Imidazolelactic acid

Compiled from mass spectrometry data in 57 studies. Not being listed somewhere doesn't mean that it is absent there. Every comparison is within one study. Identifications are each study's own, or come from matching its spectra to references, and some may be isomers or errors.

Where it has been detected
  blood plasma (Homo sapiens)  13 studies
  blood serum (Homo sapiens)  5 studies
  blood serum (Mus musculus)  4 studies
  blood plasma (Mus musculus)  4 studies
  feces (Homo sapiens)  3 studies
  urine (Homo sapiens)  3 studies
  feces (Mus musculus)  3 studies
  cecal contents (Mus musculus)  3 studies
  gastrocnemius muscle (Mus musculus)  3 studies
  skeletal muscle (Bos taurus)  2 studies
  liver (Mus musculus)  2 studies
  colon contents (Mus musculus)  2 studies
  right ventricle (Rattus norvegicus)  2 studies
  MDCK cells (Canis lupus familiaris)  1 study
  edible part (Cicer arietinum)  1 study
  edible part (Glycine max)  1 study
  latex (Hevea brasiliensis)  1 study
  blood serum (Homo sapiens with Plasmodium falciparum)  1 study
  liver (Homo sapiens)  1 study
  cerebrospinal fluid (Homo sapiens)  1 study
  IMR-90 cells (Homo sapiens)  1 study
  feces (Mus musculus with Bacteroides acidifaciens)  1 study
  feces (Mus musculus with Clostridia)  1 study
  feces (Mus musculus with Escherichia coli)  1 study
  cecal contents (Mus musculus with Clostridioides difficile)  1 study
  lung (Mus musculus)  1 study
  blood plasma (Mus musculus with Plasmodium chabaudi)  1 study
  cecum (Mus musculus with Escherichia coli)  1 study
  cecum (Mus musculus)  1 study
  cultured kidney cells (Mus musculus)  1 study
  heart (Mus musculus)  1 study
  colon mucosa (Mus musculus)  1 study
  cortex (Mus musculus)  1 study
  hippocampus (Mus musculus)  1 study
  stomach contents (Mus musculus)  1 study
  proximal small intestine contents (Mus musculus)  1 study
  mid small intestine contents (Mus musculus)  1 study
  distal small intestine contents (Mus musculus)  1 study
  edible part (Musa acuminata)  1 study
  rumen fluid (Ovis aries)  1 study
  edible part (Phaseolus vulgaris)  1 study
  edible part (Prunus persica)  1 study
  liver (Rattus norvegicus)  1 study
  hippocampus (Rattus norvegicus)  1 study
  blood plasma (Rattus norvegicus)  1 study
  edible part (Solanum lycopersicum)  1 study
  edible part (Zea mays)  1 study
  small intestine contents (microbial community with Mus musculus)  1 study
  feces (microbial community with Homo sapiens)  1 study

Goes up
  cecal content of cefoperazone-treated adult C57BL/6 mice | 24 h after C. difficile challenge vs before challenge | 3.4× (n=7)
  cecal contents of C57BL/6 mice | DSS colitis (1.5% DSS for 5 days) vs control | quantified only in DSS colitis (n=5)
  feces of germ-free C57BL/6 mice | Escherichia coli colonization vs germ-free | 2.3× (n=3)

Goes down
  EDTA blood plasma of 10-month-old male db/db mice vs EDTA blood plasma of 10-month-old male db/m mice | db/db diabetic vs db/m control, both at daytime (ZT5) | 3.1× (n=4)
  blood plasma of untrained adult men in the sprint-interval exercise arm | immediately after sprint-interval exercise vs before exercise | 1.5× (n=10)
  serum of male C57BL/6 STAM-model mice at 7 weeks of age | STZ plus high-fat diet (STAM) vs control at 7 weeks of age | 1.8× (n=5)
  stool of people with primary Clostridioides difficile infection | week 2 vs week 1 after diagnosis | 5.2× (n=46)
  stool of people with primary Clostridioides difficile infection | week 4 vs week 1 after diagnosis | 14× (n=36)
  gastrocnemius muscle of 4-month-old male FoxO1,3,4flox/flox mice | 11-day hindlimb immobilization vs control | 2.7× (n=4)
  liver of male Wistar rats | 3% D-allulose diet vs control diet | 1.5× (n=6)
  lung tissue of adult male C57BL/6J mice | antibiotics vs control water, both in air | 1.6× (n=7)
  canine MDCK kidney cells | Exoc5 knockdown vs control | 1.5× (n=6)